## Probable RNA-binding protein EIF1AD (eif1ad), Gallus gallus

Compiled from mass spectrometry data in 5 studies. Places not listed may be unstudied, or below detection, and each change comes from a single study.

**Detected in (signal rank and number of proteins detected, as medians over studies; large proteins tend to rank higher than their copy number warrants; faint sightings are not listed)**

  DT40 cells  rank 1700 of 6100 (1 study)
  bursa of Fabricius (Gallus gallus with Reticuloendotheliosis virus)  rank 2600 of 5600 (1 study)
  midbrain  rank 3200 of 5800 (1 study)
  brain  rank 3600 of 6300 (1 study)
  liver  rank 3400 of 5300 (1 study)